manX, PTS system mannose-specific EIIAB component, Escherichia coli

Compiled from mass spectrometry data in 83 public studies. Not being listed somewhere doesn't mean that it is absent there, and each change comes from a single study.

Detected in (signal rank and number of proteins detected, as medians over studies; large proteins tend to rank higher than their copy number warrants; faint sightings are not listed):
adhered cells | #100 of 1000 (1 study)
cultured cells (Escherichia coli with Eggerthella lenta) | #160 of 1300 (1 study)
cultured cells (Escherichia coli with Escherichia virus T7) | #280 of 2700 (1 study)
biofilm | #260 of 2100 (2 studies, 260 to 270)
cultured cells | #240 of 1600 (67 studies, middle half 180 to 330)
cultured cells (Escherichia coli with Escherichia phage hildybeyeler) | #380 of 2400 (1 study)
cultured cells (Escherichia coli with Piromyces finnis) | #330 of 1600 (1 study)
SNU-C5 cells (Homo sapiens with Escherichia coli) | #4900 of 9100 (1 study)

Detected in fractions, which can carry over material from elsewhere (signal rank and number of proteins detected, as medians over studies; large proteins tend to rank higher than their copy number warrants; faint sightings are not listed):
cultured cells, membrane vesicles, gradient fraction 4 | #13 of 2000 (1 study)
cultured cells, membrane vesicles, gradient fraction 5 | #16 of 2000 (1 study)
cultured cells, Tris/Triton X-100-soluble fraction | #11 of 820 (1 study)
cultured cells, membrane vesicles, gradient fraction 3 | #16 of 1600 (1 study)
cultured cells, membrane vesicles, gradient fraction 6 | #19 of 2000 (1 study)
cultured cells, membrane vesicles, gradient fraction 7 | #26 of 2000 (1 study)
cultured cells, membranes | #30 of 1600 (2 studies, 15 to 45)
cultured cells, membrane vesicles, gradient fraction 8 | #66 of 2000 (1 study)
cultured cells, outer membrane | #48 of 400 (1 study)
cultured cells, insoluble fraction | #110 of 1900 (3 studies, 57 to 280)
cultured cells, Tris/SDS-soluble fraction | #72 of 650 (1 study)
cultured cells, 40S particles | #120 of 1000 (1 study)
cultured cells, inclusion bodies | #140 of 1100 (1 study)
cultured cells, 50S ribosomal particles | #140 of 860 (1 study)
cultured cells, protein aggregates | #240 of 2400 (1 study)
cultured cells, 20S particles | #170 of 1100 (1 study)
colony biofilm, outer membrane and extracellular matrix | #140 of 610 (1 study)
cultured cells, 30S ribosomal particles | #200 of 1000 (1 study)
cultured cells, soluble high molecular weight fraction | #310 of 1800 (1 study)
cultured cells, soluble fraction | #510 of 2100 (1 study)

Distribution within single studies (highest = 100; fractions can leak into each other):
fractions of cultured cells: membrane vesicles, gradient fraction 4 100, membrane vesicles, gradient fraction 3 96, membrane vesicles, gradient fraction 5 83, membrane vesicles, gradient fraction 2 69, down to membrane vesicles 32
fractions of cultured cells: Tris/Triton X-100-soluble fraction 100, Tris/SDS-soluble fraction 16, Tris-soluble fraction 1

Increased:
Escherichia coli cells | pta mutant vs wild type | 1.6× (n=3)
Escherichia coli K-12 cells | editing-deficient IleRS vs wild-type IleRS, both with clpB deletion and valine added | 1.6× (n=4)
Escherichia coli K-12 cells | editing-deficient IleRS vs wild-type IleRS, both with clpB deletion and norvaline added | 1.8× (n=4)
Escherichia coli W3110 Δrha cells carrying a rhamnose-inducible expression vector, grown in LB | periplasmic hGH production (DsbA signal peptide) vs empty vector | 1.9× (n=3)
Escherichia coli W3110 Δrha cells carrying a rhamnose-inducible expression vector, grown in LB | periplasmic hGH production (Hbp signal peptide) vs empty vector | 1.6× (n=3)
Escherichia coli W3110 Δrha cells carrying a rhamnose-inducible expression vector, grown in LB | periplasmic hGH production (PhoA signal peptide) vs empty vector | 1.5× (n=3)
Escherichia coli K-12 cultures grown in LB | carbon starvation (4 h in M9 salts without carbon) vs exponential growth in LB | 2.8× (n=2)
Escherichia coli K-12 DH5α cells grown in M9LB medium | early stationary phase vs exponential phase | 1.9× (n=3)
OOPS interphase (protein-RNA adducts) from UV-cross-linked Escherichia coli K-12 DH5α cells grown in M9LB medium | early stationary phase vs exponential phase | 1.5× (n=3)
engineered formatotrophic Escherichia coli K4 strains carrying the mevalonate pathway plasmid | evolved K4Me1 vs K4e parental strain, during mevalonate production | 2× (n=4)
engineered formatotrophic Escherichia coli K4 strains | K4M* strain vs K4e parental strain | 1.8× (n=3)
engineered formatotrophic Escherichia coli K4 strains | evolved K4Me1 vs K4e parental strain | 2.3× (n=3)
engineered formatotrophic Escherichia coli K4 strains | evolved K4Me2 vs K4e parental strain | 2.2× (n=3)
human SNU-C5 colorectal cancer cells | EPEC-0 infection (2 h) vs uninfected | 7.2× (n=2)
human SNU-C5 colorectal cancer cells | EPEC-1 infection (2 h) vs uninfected | 35× (n=2)
human SNU-C5 colorectal cancer cells | EPEC-2 infection (2 h) vs uninfected | 25× (n=2)
human SNU-C5 colorectal cancer cells | EPEC-1 TirAA infection (2 h) vs uninfected | 39× (n=2)

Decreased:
Escherichia coli MG1655 cells grown in LB | dnaKJ deletion vs wild type | 4.3× (n=2)
Escherichia coli MG1655 cells grown in LB | dnaKJ and lon deletion vs wild type | 5.2× (n=2)
Escherichia coli K-12 MG1655 cells grown in MOPS glucose minimal medium | aerobic vs anaerobic growth, wild type | 2.1× (n=3)
Escherichia coli K-12 cells growing in LB | 90 min outgrowth vs stationary phase (0 min) | 1.5× (n=2)
extraintestinal pathogenic Escherichia coli strain UTI89 grown in LB to mid-log phase | miaA deletion vs wild type | 1.6× (n=3)
Escherichia coli K-12 MG1655 cells grown in Gutnick minimal medium and nitrogen-starved for 24 h | hfq deletion vs wild type | 3× (n=3)
Escherichia coli ATCC 25922 grown to early stationary phase in Mueller-Hinton broth | nitroxoline-resistant mutant M10 vs wild type | 2.9× (n=4)
Escherichia coli ATCC 25922 cultures in LB medium | recA deletion vs wild type, both treated with ciprofloxacin | 1.8× (n=6)
Escherichia coli clinical isolate FI14 cultures in LB medium | recA deletion vs wild type, both treated with ciprofloxacin | 2.6× (n=6)
Escherichia coli ATCC 25922 cells grown in LB to early stationary phase | corramycin (0.125x MIC) vs DMSO | 1.6× (n=4)
Escherichia coli BW25113 cells grown in M9 minimal medium | glucose plus casamino acids vs glucose only, wild type | 1.9× (n=3)
Escherichia coli cells grown in M9 minimal medium | strain LY177 vs strain BW25113, both in glucose | 2× (n=3)
soluble fraction of E. coli delta metC cells grown in minimal medium to stationary phase | Resc4 expression vs natural metC expression | 2× (n=3)

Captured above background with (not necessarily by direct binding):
anti-FLAG pull-downs from Escherichia coli K12 lysate with TEV elution | RpoB-SPA pull-down vs untagged K12 mock pull-down | 10× (n=3, technical repeats)
probe-labelled proteins enriched from live Escherichia coli K12 ΔpdxJ cells | PL4 probe enrichment vs DMSO | 4.8× (n=3)
probe-labelled proteins enriched from live Escherichia coli K12 ΔpdxJ cells | PL5 probe enrichment vs DMSO | 50× (n=3)
probe-labelled proteins enriched from live Escherichia coli K12 ΔpdxJ cells | PL6 probe enrichment vs DMSO | 5× (n=3)
probe-labelled proteins enriched from live Escherichia coli K12 ΔpdxJ cells | PL7 probe enrichment vs DMSO | 11× (n=3)
probe-labelled proteins enriched from live Escherichia coli K12 ΔpdxJ cells | PL8 probe enrichment vs DMSO | 87× (n=3)

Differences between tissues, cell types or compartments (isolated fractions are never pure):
Escherichia coli K-12 MG1655 cells grown in LB to early stationary phase | Tris/Triton X-100-soluble fraction vs Tris-soluble fraction | 140× higher (n=3)
Escherichia coli K-12 MG1655 cells grown in LB to early stationary phase | Tris/SDS-soluble fraction vs Tris-soluble fraction | 16× higher (n=3)
Escherichia coli cultured cells | outer membrane vesicles vs parent whole bacteria | 2× higher (n=3)